== PF3D7_0722500 (Pre-mRNA-splicing factor CWC15, putative) in Plasmodium falciparum [Q8IBM8] ==

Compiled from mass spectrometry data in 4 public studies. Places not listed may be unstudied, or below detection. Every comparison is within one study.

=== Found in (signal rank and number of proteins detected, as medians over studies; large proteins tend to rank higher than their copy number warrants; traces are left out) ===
- gametocytes | #1400 of 4300 (1 study)
- cultured cells (Plasmodium falciparum with Homo sapiens) | #1200 of 2500 (1 study)
- cultured cells | #1800 of 3800 (2 studies, 1400 to 2200)
- asexual blood stage (Plasmodium falciparum with Homo sapiens) | #3000 of 5900 (1 study)